**TG 23:0_18:1_18:2**

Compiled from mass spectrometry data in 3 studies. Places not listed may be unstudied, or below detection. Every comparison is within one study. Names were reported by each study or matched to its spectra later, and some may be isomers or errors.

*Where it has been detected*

- whole body (Haemonchus contortus)  1 study
- adrenal gland (Mus musculus)  1 study
- brown adipose tissue (Mus musculus)  1 study
- kidney (Mus musculus)  1 study
- blood serum (Mus musculus)  1 study